## Gallus gallus Uncharacterized protein (TXLNA)

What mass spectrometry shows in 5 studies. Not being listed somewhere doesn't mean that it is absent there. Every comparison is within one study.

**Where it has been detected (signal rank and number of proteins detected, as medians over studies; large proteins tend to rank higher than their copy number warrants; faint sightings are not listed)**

• bursa of Fabricius (Gallus gallus with Reticuloendotheliosis virus): rank 1300 of 5600 (1 study)
• midbrain: rank 2200 of 5800 (1 study)
• chondrogenic micromass culture: rank 2200 of 5900 (1 study)
• embryonic fibroblasts: rank 1400 of 2300 (1 study)
• brain: rank 4400 of 6300 (1 study)

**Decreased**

• chondrogenic micromass cultures from chicken embryonic limb bud chondroprogenitor cells; day 15 vs day 1 of chondrogenic culture: 1.7× (n=3)
• chondrogenic micromass cultures from chicken embryonic limb bud chondroprogenitor cells; day 6 vs day 1 of chondrogenic culture: 2.7× (n=3)